# PRR2, Serine/threonine-protein kinase PRR2, Saccharomyces cerevisiae

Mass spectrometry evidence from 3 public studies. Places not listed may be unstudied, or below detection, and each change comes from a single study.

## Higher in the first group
2 h glycerol at 37°C vs glucose, wild type — Saccharomyces cerevisiae BY4741 cells — quantified only in WT glycerol (n=4)
oleate vs glucose as carbon source — whole cells of Saccharomyces cerevisiae strain BY4741 — quantified only in oleate (n=4)

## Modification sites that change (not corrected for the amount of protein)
S117 phosphorylation (Q12310): rapamycin for 1 h vs untreated, in npr1 deletion cells — Saccharomyces cerevisiae cells grown in synthetic dextrose complete medium — 3.4x higher (n=3)